## IFIH1 – Interferon-induced helicase C domain-containing protein 1 in Homo sapiens

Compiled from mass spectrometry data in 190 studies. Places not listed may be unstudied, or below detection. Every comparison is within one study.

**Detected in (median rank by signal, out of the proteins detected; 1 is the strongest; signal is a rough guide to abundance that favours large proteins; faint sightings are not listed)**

- CD4+ CAR-T cells | no. 720 of 5100 (1 study)
- OCI-Ly1 cells | no. 1100 of 7900 (1 study)
- HPAF-II cells | no. 1100 of 4900 (1 study)
- THP-1 cells (Homo sapiens with Mycobacterium marinum) | no. 880 of 3100 (1 study)
- HaCaT cells (Homo sapiens with Human alphaherpesvirus 1) | no. 1400 of 6600 (1 study)
- monocyte-derived macrophages | no. 1300 of 5000 (4 studies, 600 to 3200)
- BT12 cells | no. 1000 of 2400 (1 study)
- HFFF-TERT fibroblasts (Homo sapiens with human cytomegalovirus) | no. 1600 of 5800 (1 study)
- pericytes | no. 1800 of 6500 (1 study)
- Panc 10.05 cells | no. 1700 of 5500 (1 study)
- testis | no. 1100 of 2000 (1 study)
- pericytes (Homo sapiens with Severe acute respiratory syndrome coronavirus 2) | no. 1900 of 6500 (1 study)
- macrophages | no. 1500 of 3900 (1 study)
- THP-1 macrophages (Homo sapiens with Vaccinia virus) | no. 2000 of 7200 (1 study)
- pericytes (Homo sapiens with Human immunodeficiency virus 1 with Severe acute respiratory syndrome coronavirus 2) | no. 2000 of 6500 (1 study)
- iPSC-derived macrophages | no. 2100 of 7200 (2 studies, 1300 to 3000)
- SW1990 cells | no. 2100 of 7000 (1 study)
- RPMI-8226 cells | no. 2100 of 6200 (2 studies, 610 to 3600)
- umbilical vein endothelial cells | no. 2200 of 6500 (1 study)
- RC-K8 cells | no. 2400 of 7800 (1 study)
- OKF6/TERT1 cells | no. 1800 of 4100 (1 study)
- pleura | no. 2200 of 5500 (1 study)
- JJN-3 cells | no. 2700 of 8400 (1 study)
- NCI-H929 cells | no. 2800 of 8500 (1 study)
- CD8+ T cells | no. 1600 of 2900 (1 study)
- SK-BR-3 cells | no. 2300 of 5600 (1 study)
- A549 cells (Homo sapiens with Influenza A virus) | no. 2600 of 7300 (2 studies, 2300 to 3000)
- HMy2.C1R cells | no. 2700 of 7700 (1 study)
- heart left ventricle | no. 1600 of 2500 (1 study)
- AGS cells | no. 2600 of 6400 (2 studies, 2000 to 3200)
- SCC13 cells | no. 2300 of 4400 (1 study)
- A2780 cells | no. 3000 of 7600 (2 studies, 2700 to 3300)
- SNU-C5 cells (Homo sapiens with Escherichia coli) | no. 3300 of 9100 (1 study)
- DKFZ-BT40 cells | no. 2700 of 5600 (1 study)
- HPNE cells | no. 2500 of 4900 (1 study)
- SNU-C5 cells | no. 3200 of 8000 (1 study)
- HFFF-TERT fibroblasts (Homo sapiens with Human betaherpesvirus 5) | no. 2800 of 6200 (1 study)
- MCF7 and T47D cells | no. 3100 of 7400 (1 study)
- THP-1 macrophages | no. 2600 of 5200 (4 studies, 2000 to 3400)
- prostate cancer organoids | no. 3100 of 7100 (1 study)
- kidney | no. 2900 of 6400 (1 study)
- glioma stem cells | no. 3200 of 7000 (1 study)
- urothelial cells (Homo sapiens with BK polyomavirus) | no. 3300 of 7500 (1 study)
- jejunal mucosa | no. 3100 of 6400 (1 study)
- NB4 cells | no. 2400 of 3800 (1 study)
- LS1034 cells | no. 3400 of 7900 (1 study)
- KBM-7 cells | no. 3400 of 7500 (1 study)
- MDA-MB-415 cells | no. 2500 of 4000 (1 study)
- SUM159PT cells | no. 3000 of 5600 (1 study)
- organotypic epidermis | no. 3200 of 6700 (1 study)
- urothelial cells | no. 3400 of 7500 (1 study)
- keratinocytes | no. 2600 of 4200 (1 study)
- skin tumor | no. 3200 of 6500 (1 study)
- HFF-1 cells (Homo sapiens with Human betaherpesvirus 5) | no. 2900 of 5100 (1 study)
- BT-549 cells | no. 3400 of 7000 (1 study)
- A549 cells (Homo sapiens with Influenza B virus) | no. 3000 of 5300 (1 study)
- renal proximal tubular epithelial cells | no. 3600 of 7500 (1 study)
- Caco-2 cells (Homo sapiens with Severe acute respiratory syndrome coronavirus 2) | no. 3600 of 7400 (1 study)
- renal proximal tubular epithelial cells (Homo sapiens with BK polyomavirus) | no. 3700 of 7500 (1 study)
- JeKo-1 cells | no. 3200 of 5500 (1 study)
- HT-29 cells | no. 4200 of 9400 (2 studies, 4000 to 4400)
- skin fibroblasts | no. 2700 of 4100 (1 study)
- MM.1S cells | no. 3600 of 6800 (5 studies, 1400 to 3700)
- DKFZ-BT66 cells | no. 3300 of 5700 (1 study)
- BT40 cells | no. 3000 of 4600 (1 study)
- SCaBER cells | no. 3200 of 5400 (1 study)
- intermediate monocytes | no. 2900 of 4100 (1 study)
- BT-474 cells | no. 3400 of 5600 (1 study)
- iPSC-derived astrocytes | no. 3700 of 6900 (2 studies, 3200 to 4300)
- A431 cells | no. 4000 of 7900 (1 study)
- bronchoalveolar lavage fluid | no. 3100 of 4600 (1 study)
- T47D cells | no. 3600 of 6200 (2 studies, 3200 to 4000)
- SK-MEL-2 cells | no. 4100 of 8000 (1 study)
- tumor pericytes | no. 3400 of 5600 (1 study)
- MDA-MB-231-LM2 cells | no. 3600 of 5600 (1 study)
- colon goblet cells | no. 3900 of 6800 (1 study)
- N/TERT keratinocytes | no. 3300 of 4700 (1 study)
- Calu-3 cells (Homo sapiens with Severe acute respiratory syndrome coronavirus 2) | no. 4100 of 7400 (3 studies, 1700 to 4500)
- mesenchymal stem cells | no. 3800 of 6300 (1 study)
- HUVEC | no. 4200 of 7300 (2 studies, 3000 to 5400)
- EGI-1 cells | no. 3700 of 5800 (1 study)
- CD8+ CAR-T cells | no. 3900 of 6400 (1 study)
- MDA-MB-468 cells | no. 4000 of 6700 (3 studies, 2400 to 4600)
- MDA-MB-231 cells | no. 4500 of 8200 (6 studies, 3000 to 6500)
- Ramos cells | no. 4100 of 6700 (2 studies, 3600 to 4600)
- WM239A cells | no. 4200 of 7100 (1 study)
- liver | no. 4200 of 7000 (3 studies, 2500 to 4900)
- colon organoids | no. 4400 of 7500 (1 study)
- colorectal tumor | no. 4500 of 8000 (2 studies, 2600 to 6400)
- bone marrow plasma cells | no. 3900 of 5900 (1 study)
- HaCaT cells | no. 4500 of 8100 (2 studies, 2900 to 6100)
- placenta barrier model | no. 4300 of 7000 (1 study)
- MCF10A cells | no. 4500 of 7500 (2 studies, 2900 to 6000)
- head and neck squamous cell carcinoma tumor | no. 5000 of 9200 (1 study)
- valve interstitial cells | no. 4500 of 7600 (1 study)
- KM12C cells | no. 4300 of 6800 (1 study)
- U2OS cells | no. 4900 of 8700 (1 study)
- AML cells | no. 4100 of 6000 (1 study)
- melanoma cells | no. 4600 of 7400 (1 study)
- MCF7 cells | no. 4700 of 7800 (9 studies, middle half 4400 to 5000)
- ovarian tumor | no. 4800 of 8100 (2 studies, 4800 to 4900)
- LNCaP cells | no. 5000 of 8800 (1 study)
- CD34+ hematopoietic stem/progenitor cells | no. 4500 of 7000 (1 study)
- K562 cells | no. 4900 of 8100 (2 studies, 4700 to 5000)
- fibroblasts (Homo sapiens with Human betaherpesvirus 5) | no. 4500 of 6900 (1 study)
- kidney tubular epithelial cells | no. 5200 of 9200 (1 study)
- iPSC-derived microglia | no. 4400 of 6500 (1 study)
- Caco-2 cells | no. 4700 of 7400 (1 study)
- colorectal cancer organoids | no. 4300 of 6200 (1 study)
- PSN1 cells | no. 5200 of 8900 (1 study)
- metastatic pancreatic ductal adenocarcinoma tumor | no. 4600 of 7000 (1 study)
- skin organoid epidermis | no. 4700 of 7100 (1 study)
- fibroblasts | no. 4800 of 7600 (1 study)
- lymphoma cell lines | no. 5300 of 9100 (1 study)
- glioblastoma cells | no. 4800 of 7200 (1 study)
- PC-3 cells | no. 5200 of 7900 (2 studies, 4600 to 5700)
- SW480 cells | no. 5200 of 8000 (2 studies, 4300 to 6000)
- liver metastasis | no. 4900 of 7000 (1 study)
- lung | no. 5800 of 9800 (2 studies, 5200 to 6400)
- mammary xenograft tumor (Homo sapiens with Mus musculus) | no. 5400 of 8300 (1 study)
- microglia | no. 5000 of 7200 (1 study)
- Jurkat cells | no. 5500 of 8400 (2 studies, 4800 to 6200)
- DLD-1 cells | no. 5800 of 9300 (2 studies, 5800 to 5900)
- PANC-1 cells | no. 5500 of 7800 (1 study)
- cultured cancer cells | no. 5700 of 8300 (1 study)
- Huh7 cells | no. 6800 of 11000 (1 study)
- NCI-H660 cells | no. 6500 of 9500 (1 study)
- SK-MEL-28 cells | no. 7200 of 11000 (1 study)

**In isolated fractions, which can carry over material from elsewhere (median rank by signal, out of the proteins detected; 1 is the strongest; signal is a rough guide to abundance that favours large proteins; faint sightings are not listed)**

- fibroblasts, cytosol (Homo sapiens with Murine respirovirus) | no. 170 of 5900 (1 study)
- fibroblasts, organelles (Homo sapiens with Murine respirovirus) | no. 640 of 6700 (1 study)
- 16HBE14o- cells, microvesicles | no. 960 of 3800 (1 study)
- fibroblasts, nucleus (Homo sapiens with Murine respirovirus) | no. 1600 of 6600 (1 study)

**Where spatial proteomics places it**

- dense cytosol | MRC-5 cells
- cytosol, including cytoskeleton | MCF7 cells

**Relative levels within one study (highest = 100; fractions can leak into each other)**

- HCC1937 cells 100, HCC1187 cells 98, LCC2 cells 82, HCC1954 cells 77, down to HCC1569 cells 42
- HCC38 cells 100, SUM149PT cells 60, HCC1143 cells 55, BT-20 cells 52, down to CAL-51 cells 21
- HCC1937 cells 100, MDA-MB-468 cells 99, MDA-MB-453 cells 74, MDA-MB-231 cells 69, down to HCC2157 cells 31
- COG-LL-356h cells 100, CCRF-SB cells 57, HAL-01 cells 31, MN-60 cells 30, down to KARPAS-45 cells 5
- A431 cells 100, SK-MEL-2 cells 96, MCF7 cells 44, Jurkat cells 37, down to NCI-H1975 cells 20
- Panc 10.05 cells 100, SW1990 cells 74, HPAC cells 8, PANC-1 cells 4, down to AsPC-1 cells 1

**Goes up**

- IFNα (500 U/ml, 16 h) vs no IFNα, in V5-EGFP expressing cells [human A549 cells expressing doxycycline-induced V5-tagged proteins]: quantified only in EGFP IFN (n=3)
- influenza A virus infection (18 h) vs mock [human A549 cells]: 5.1-fold (n=3)
- IFN-beta deltaS13 vs wild-type IFN-beta, both at 1x dose [human A549 lung epithelial cells carrying an ISG15-promoter Renilla reporter (AIR cells)]: 2.7-fold (n=3)
- nsp15 H235A EndoU mutant vs wild-type SARS-CoV-2 (72 h) [human stem cell-derived lung alveolar type II epithelial cells]: 2.4-fold (n=3)
- nsp15 K290A EndoU mutant vs wild-type SARS-CoV-2 (72 h) [human stem cell-derived lung alveolar type II epithelial cells]: 2.9-fold (n=3)
- TGS1 knockdown vs control shRNA [human acute myeloid leukaemia cells]: 2.1-fold (n=3)
- SARS-CoV-2 infection vs mock [primary human brain astrocytes cultured from healthy cortical tissue]: 2.2-fold (n=3)
- HIV-1 and SARS-CoV-2 co-infection vs mock [primary human brain astrocytes cultured from healthy cortical tissue]: 1.9-fold (n=3)
- EBV infection (2 days) vs uninfected [primary B cells isolated from human peripheral blood and cultured]: 2.8-fold (n=3)
- EBV infection (4 days) vs uninfected [primary B cells isolated from human peripheral blood and cultured]: 1.8-fold (n=3)
- EBV infection (7 days) vs uninfected [primary B cells isolated from human peripheral blood and cultured]: 1.8-fold (n=3)
- EBV infection (14 days) vs uninfected [primary B cells isolated from human peripheral blood and cultured]: 2-fold (n=3)
- EBV infection (28 days) vs uninfected [primary B cells isolated from human peripheral blood and cultured]: 2.1-fold (n=3)
- interferon gamma vs untreated [human blood outgrowth endothelial cells grown in culture]: 7.2-fold (n=3)
- interferon gamma vs untreated [cultured human brain endothelial cells]: 8.5-fold (n=3)
- RS-35d (20 µM, 24 h) vs DMSO vehicle [human BxPC-3 pancreatic ductal adenocarcinoma cells]: quantified only in RS-35d (n=3)
- TNFa-mix vs untreated [human Caco-2 cells]: quantified only in TNFa-mix (n=6)
- SARS-CoV-2 infection (24 h) vs mock [human Caco-2 cells]: 2.2-fold (n=3)
- SARS-CoV-2 infection (24 h) vs mock [human Calu-3 cells]: 1.8-fold (n=3)
- ancestral SARS-CoV-2 (3 days) vs UV-inactivated ancestral virus [human Calu-3 lung adenocarcinoma cells]: 3.9-fold (n=3)
- ancestral SARS-CoV-2 (3 days) vs not infected [human Calu-3 lung adenocarcinoma cells]: 4.1-fold (n=3)
- alpha variant SARS-CoV-2 (3 days) vs not infected [human Calu-3 lung adenocarcinoma cells]: 4-fold (n=3)
- ancestral SARS-CoV-2 (7 days) vs UV-inactivated ancestral virus [human Calu-3 lung adenocarcinoma cells]: 1.9-fold (n=3); this study has 2 more such comparisons
- interferon gamma vs untreated [cultured human cardiac endothelial cells]: 8.2-fold (n=3)
- 100 U interferon-beta vs vehicle at time point 6 [primary human CD4 T cells]: 3.1-fold (n=4)
- 1000 U interferon-beta vs vehicle at time point 6 [primary human CD4 T cells]: 3-fold (n=4)
- 100 U interferon-beta vs vehicle at time point 7 [primary human CD4 T cells]: 5.3-fold (n=4)
- 1000 U interferon-beta vs vehicle at time point 7 [primary human CD4 T cells]: 5.5-fold (n=4)
- 24 h after BCR stimulation vs before stimulation [primary chronic lymphocytic leukemia B cells from peripheral blood of patients, cultured ex vivo]: 3.9-fold (n=6)
- 48 h after BCR stimulation vs before stimulation [primary chronic lymphocytic leukemia B cells from peripheral blood of patients, cultured ex vivo]: 5-fold (n=6)
- 96 h after BCR stimulation vs before stimulation [primary chronic lymphocytic leukemia B cells from peripheral blood of patients, cultured ex vivo]: 3.1-fold (n=6)
- interferon gamma (600 ng/ml, 48 h) vs DMSO vehicle control [colorectal cancer patient-derived organoid cells expanded in culture]: 5-fold (n=3)
- toxic epidermal necrolysis vs healthy skin [pan-cytokeratin-positive keratinocytes laser-microdissected from FFPE skin biopsies of people]: quantified only in TEN (n=5)
- Sendai virus infection vs uninfected [subcellular fractions of human fibroblast cells]: 3-fold (n=3)
- Sendai virus (4 h) vs uninfected [human fibroblast cells]: 1.7-fold (n=2)
- Sendai virus (6 h) vs uninfected [human fibroblast cells]: 5-fold (n=2)
- Sendai virus (8 h) vs uninfected [human fibroblast cells]: 11-fold (n=2)
- USP18 knockout vs wild type, both treated with IFN [human HAP1 cells]: 43-fold (n=3)
- IFNα2a vs untreated, in USP18 knockout [human HAP1 cells]: quantified only in KO + IFN (n=3)
- IFNγ vs untreated, in TAP2 knockout cells [human HAP1 TAP2 knockout cells]: 2.1-fold (n=3)
- HCMV infection (48 h) vs mock, in ZAP knockout cells [human HFF-1 foreskin fibroblasts]: quantified only in KO HCMV 48h (n=4)
- MVA infection with cytosine arabinoside (18 h) vs mock-infected [human HFFF-TERT telomerase-immortalised foreskin fibroblasts]: 4.7-fold (n=2)
- heat-inactivated MVA (18 h) vs mock-infected [human HFFF-TERT telomerase-immortalised foreskin fibroblasts]: 18-fold (n=2)
- venetoclax-azacitidine resistant subline vs parental [human HL-60 acute myeloid leukemia cells]: 2.2-fold (n=4)
- day 17 of differentiation vs day 0 [human induced pluripotent stem cells differentiated into keratinocytes in culture]: quantified only in Day 17 (n=5)
- passage 0 vs day 17 of differentiation [human induced pluripotent stem cells differentiated into keratinocytes in culture]: 2.3-fold (n=5)
- IFNγ plus LPS (48 h) vs untreated [macrophages differentiated from human induced pluripotent stem cells]: quantified only in M1 IFNγ+LPS (n=3)
- IFNγ plus LPS vs IL-4 (48 h) [macrophages differentiated from human induced pluripotent stem cells]: quantified only in M1 IFNγ+LPS (n=3)
- LPS (6 h) vs unstimulated [human iPSC-derived macrophages (KOLF2 line) differentiated in culture]: 3.2-fold (n=3)
- LPS (24 h) vs unstimulated [human iPSC-derived macrophages (KOLF2 line) differentiated in culture]: 2.1-fold (n=3)
- 1000 nM PTN vs untreated [human iPSC-derived microglia-like cells]: 1.7-fold (n=4)
- erdafitinib-resistant vs parental [human JMSU1 bladder cancer cells]: 1.8-fold (n=3)
- interferon gamma vs untreated [cultured human kidney endothelial cells]: 7.2-fold (n=3)
- interferon gamma vs untreated [cultured human liver endothelial cells]: 12-fold (n=3)
- interferon gamma vs untreated [cultured human lung endothelial cells]: 9.7-fold (n=3)
- M1 macrophages vs monocytes [monocyte-derived myeloid cells from healthy human blood donors vs monocytes from healthy human blood donors]: 4.1-fold (n=3)
- IFNγ (250 U/ml, 48 h) vs untreated [human MD55A3 melanoma cells]: 12-fold (n=2)
- cytokine treatment vs untreated [human melanoma cells (total cell lysate)]: 12-fold (n=3)
- M1 polarization (LPS + IFN-gamma) vs M2 polarization (IL-4 + IL-13) [in vitro polarized macrophages derived from blood monocytes of healthy donors]: 16-fold (n=3)
- IFN-γ (24 h) vs no IFN-γ, both with negative control siRNA [human NCI-H1944 lung adenocarcinoma cells]: 2-fold (n=3)
- IFN-γ (48 h) vs no IFN-γ, both with negative control siRNA [human NCI-H1944 lung adenocarcinoma cells]: 1.6-fold (n=3)
- IFN-γ (24 h) vs no IFN-γ, both with PTP4A1 siRNA [human NCI-H1944 lung adenocarcinoma cells]: 2.4-fold (n=3)
- IFN-γ (48 h) vs no IFN-γ, both with PTP4A1 siRNA [human NCI-H1944 lung adenocarcinoma cells]: 1.8-fold (n=3)
- HPV8 E7 expression vs empty vector [human N/TERT keratinocytes grown on fibronectin-coated dishes for 96 h]: 2.3-fold (n=6)
- DOT1L inhibitor plus EZH2 inhibitor vs DMSO [human OCI-Ly8 diffuse large B cell lymphoma cells]: 1.7-fold (n=4)
- long-term zinc treatment vs untreated [human PC-3 prostate cancer cells]: quantified only in PC-3 zinc (n=3)
- ZNF217 knockout vs wild type [human RC-K8 lymphoma cell clones]: 2.7-fold (n=4)
- day 3 vs day 0 of neuronal induction, 2D culture [human ReNcell neural stem cells differentiated into neurons]: 1.7-fold (n=2)
- day 8 vs day 0 of neuronal induction, 2D culture [human ReNcell neural stem cells differentiated into neurons]: 2-fold (n=2)
- day 18 vs day 0 of neuronal induction, 2D culture [human ReNcell neural stem cells differentiated into neurons]: 1.8-fold (n=2)
- day 8 vs day 0 of neuronal induction, 3D culture [human ReNcell neural stem cells differentiated into neurons]: 1.6-fold (n=2)
- day 18 vs day 0 of neuronal induction, 3D culture [human ReNcell neural stem cells differentiated into neurons]: 1.9-fold (n=2)
- differentiation for 10 days vs undifferentiated, wild type [human SH-SY5Y neuroblastoma cells]: 1.9-fold (n=3)
- 500 nM decitabine vs untreated [human SKOV3-IP1 ovarian cancer cells]: quantified only in decitabine (n=3)
- IFNγ priming vs no priming, both infected with EPEC-0 for 2 h [human SNU-C5 colorectal cancer cells]: 2.4-fold (n=2)
- IFNγ priming vs no priming, both infected with EPEC-1 for 2 h [human SNU-C5 colorectal cancer cells]: 2.6-fold (n=2)
- Semliki Forest virus infection vs mock [human THP-1 cells]: quantified only in SFV infected (n=4)
- interferon alpha (10 ng/mL, 16 h) vs untreated [human THP-1 monocytic cells]: 2.9-fold (n=3)
- LPS (100 ng/ml, 8 h) vs unstimulated [PMA-differentiated human THP-1 cells expressing dCas9-KRAB (CRISPRi)]: 11-fold (n=6)
- 40 nM bis-HTE-dd-cGAMP for 18 h vs untreated [human THP-1 monocytic cells]: 6.9-fold (n=4)
- MVA infection (12 h) vs mock-infected (12 h) [PMA-differentiated human THP-1 macrophages]: 1.9-fold (n=2)
- MVA infection with cytosine arabinoside (12 h) vs mock-infected (12 h) [PMA-differentiated human THP-1 macrophages]: 2.2-fold (n=2)
- heat-inactivated MVA (12 h) vs mock-infected (12 h) [PMA-differentiated human THP-1 macrophages]: 6.7-fold (n=2)
- LPS + IFNγ (48 h) vs PBS control [PMA-differentiated human THP-1 macrophages]: 36-fold (n=4)
- PMA-differentiated M0 macrophages vs undifferentiated THP-1 monocytes [PMA-differentiated human THP-1 macrophages vs human THP-1 cells]: 1.9-fold (n=3)
- M1-like polarization (IFN-gamma + LPS) vs M0 macrophages [PMA-differentiated human THP-1 macrophages]: 2.4-fold (n=3)
- tRNALeu(TAA) transfection vs no tRNA, both with 100 nM camptothecin [human TOV-112D ovarian cancer cells treated with transfection reagent]: 5.6-fold (n=3)
- BAP1 overexpression vs control [trophoblast organoids derived from human trophoblast stem cells]: quantified only in Organoid BAP1-OE (n=3)
- prostratin vs untreated [human U1 promonocytic cells latently infected with HIV-1]: 2-fold (n=3)
- temozolomide for 6 days vs untreated [human U251 glioblastoma cells under continuous temozolomide treatment]: 2.2-fold (n=5)

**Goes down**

- 22Rv1 prostate cancer cells vs benign RWPE-1 cells, both in MEM [human 22Rv1 prostate cancer cells vs human RWPE-1 benign prostate epithelial cells]: 2.5-fold (n=3)
- osteogenic induction for 14 days vs growth medium (day 0), mock control cells [human ASC/TERT1 adipose-derived mesenchymal stem cells carrying an empty vector]: 7.8-fold (n=3)
- osteogenic induction for 14 days vs growth medium (day 0), control shRNA cells [human ASC/TERT1 adipose-derived mesenchymal stem cells carrying a control shRNA vector]: 4.8-fold (n=3)
- STBD1 siRNA knockdown vs control siRNA [human clear cell renal cell carcinoma (ccRCC) cell line cells]: 1.9-fold (n=3)
- 5 µM FRB44 vs untreated [patient-derived GNS166 glioma stem cells cultured as adherent neural stem cell cultures]: 1.5-fold (n=4)
- 5 µM FRB56 vs untreated [patient-derived GNS166 glioma stem cells cultured as adherent neural stem cell cultures]: 1.9-fold (n=4)
- gefitinib-resistant HCC827/GR vs parental HCC827 [human HCC827 lung adenocarcinoma cells]: 16-fold (n=3)
- CB039 (24 h) vs DMSO [human HCT-116 colon cancer cells]: 2.2-fold (n=4)
- acetaminophen plus interleukin-6 vs interleukin-6 alone [human HepG2 hepatoma cells]: 1.6-fold (n=3)
- HK83 Δhcp vs wild-type HK83, both with A. actinomycetemcomitans JP2 [immortalized human gingival keratinocyte HGEK-16 cells]: 1.8-fold (n=6)
- RNF19B activation vs non-targeting control [human JeKo-1 mantle cell lymphoma cells with CRISPR activation]: 4.7-fold (n=3)
- chronic BRAF-inhibitor resistant vs parental, both DMSO-treated [human K029A melanoma cells]: 3.6-fold (n=3)
- PUM2 siRNA vs non-targeting siRNA [human KGN granulosa tumor cells]: 1.5-fold (n=3)
- MALAT1 knockdown vs negative control [human LM3 hepatocellular carcinoma cells]: quantified only in control (n=3)
- LNCaP prostate cancer cells vs benign RWPE-1 cells, both in MEM [human LNCaP prostate cancer cells vs human RWPE-1 benign prostate epithelial cells]: 3.7-fold (n=3)
- compound T (48 h) vs DMSO [human LNCaP cells]: 1.9-fold (n=3)
- TGF-β1 vs untreated [human LX-2 hepatic stellate cell line lysates]: 1.9-fold (n=6)
- TGF-β1 (10 days) vs untreated [human MCF10A cells]: 1.4-fold (n=2)
- co-culture with MDA-MB-231 cells (24 h, Transwell) vs culture alone [human MCF7 breast cancer cells]: 1.3-fold (n=3)
- long-term estrogen-deprived (LTED) vs parental, both serum-starved and unstimulated [human MCF7 breast cancer cells]: quantified only in parental 0 min (n=3)
- tamoxifen-resistant (TAMR) cells with 4-hydroxytamoxifen vs parental cells in normal medium [human MCF7 breast cancer cells]: 1.9-fold (n=3)
- long-term estrogen deprivation vs parental regular medium [human MCF7 breast cancer cells]: 6.2-fold (n=3)
- WEHI-092 (10 µM, 24 h) vs DMSO [human MDA-MB-231 breast cancer cells]: 1.5-fold (n=5)
- WEHI-092 (24 h) vs DMSO [human MDA-MB-231 breast cancer cells]: 1.5-fold (n=5)
- E14 (1 µM, 18 h) vs DMSO [human MM.1S multiple myeloma cells]: 1.9-fold (n=4)
- M2a (M-CSF, then IL-4 and IL-13) vs M1 (GM-CSF, then LPS and IFN-γ) [primary human monocyte-derived macrophages differentiated in vitro from blood CD14+ monocytes]: quantified only in M1 (n=4)
- M2c (M-CSF, then IL-10) vs M1 (GM-CSF, then LPS and IFN-γ) [primary human monocyte-derived macrophages differentiated in vitro from blood CD14+ monocytes]: quantified only in M1 (n=4)
- EZH2 inhibitor vs DMSO [human OCI-Ly18 diffuse large B cell lymphoma cells]: 1.6-fold (n=4)
- 5 uM brequinar (7 days) vs DMSO [human PaTu-8902 pancreatic cancer cells]: 1.6-fold (n=3)
- compound T (48 h) vs DMSO [human PC3 cells]: 1.6-fold (n=3)
- KSFM vs MEM culture medium in RWPE-1 cells [human RWPE-1 benign prostate epithelial cells]: 4.2-fold (n=3)
- 2-bromopalmitate vs DMSO vehicle [PMA-differentiated human THP-1 macrophages stimulated with LPS and IFNγ for 3 h]: 2.7-fold (n=3)
- TBXT-inhibiting DARPin D4 vs control DARPin E3_5, both with non-targeting sgRNA [human UM-Chor1 chordoma cells expressing Cas9]: 2.8-fold (n=3)
- TBXT-inhibiting DARPin D4 vs control DARPin E3_5, both with IGFBP3 knockout [human UM-Chor1 chordoma cells expressing Cas9]: 1.9-fold (n=3)

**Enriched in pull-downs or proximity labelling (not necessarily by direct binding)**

- G3BP1-APEX vs NES-APEX pull-down, both with QUMA-1 and arsenate stress [streptavidin pull-downs of APEX-biotinylated proteins from tetracycline-induced human U2OS cells under sodium arsenate stress]: 2.2-fold (n=4)

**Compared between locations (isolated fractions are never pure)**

- nucleus vs cytosol, resting cells [Homo sapiens CD4+ T cells]: 4.7-fold lower (n=3)
- membrane/organelle fraction vs cytosol, resting cells [Homo sapiens CD4+ T cells]: 3.4-fold lower (n=3)

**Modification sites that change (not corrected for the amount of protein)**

- K726 GlyGly(K) remnant of ubiquitin and ISG15 conjugation (Q9BYX4): ISG15 knockdown vs control [lipid droplets isolated from oleic acid-treated, Mycobacterium tuberculosis-infected human THP-1 macrophages]: 4.7-fold lower (n=3)